FOXQ1 (Forkhead box protein Q1), Homo sapiens

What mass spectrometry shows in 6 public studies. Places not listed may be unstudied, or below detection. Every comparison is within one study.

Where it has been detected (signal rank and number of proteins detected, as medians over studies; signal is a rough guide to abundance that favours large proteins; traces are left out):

* pancreas; rank 3600 of 6200 (1 study)

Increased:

* human induced pluripotent stem cells 201B7 vs human dermal fibroblasts HDF1388 in culture; iPSC 201B7 vs parental dermal fibroblasts: quantified only in iPSC (n=3)
* human NCI-H1944 lung adenocarcinoma cells; IFN-γ (48 h) vs no IFN-γ, both with negative control siRNA: 1.5× (n=3)
* human NCI-H1944 lung adenocarcinoma cells; IFN-γ (48 h) vs no IFN-γ, both with PTP4A1 siRNA: 1.8× (n=3)

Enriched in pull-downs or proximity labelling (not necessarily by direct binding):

* streptavidin pull-downs from human HEK293T cells expressing TurboID, treated with biotin; TurboID-FOXQ1 pull-down vs TurboID alone: quantified only in TurboID-FOXQ1 (n=4)
* streptavidin pull-downs from human HEK293T cells expressing a TurboID construct; TurboID-FOXQ1 vs TurboID alone, both with CHIR99021: quantified only in TurboID-FOXQ1 (n=3)

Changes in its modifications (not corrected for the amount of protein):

* S248 phosphorylation (Q9C009): human 5637 bladder cancer cells; hypoxia and glucose deprivation vs normoxia and glucose-replete: 2.8× lower (n=3)
* S248 phosphorylation (Q9C009): human SW-480 colorectal adenocarcinoma cells; LB-100 (4 µM, 12 h) vs untreated: 2.1× lower (n=4)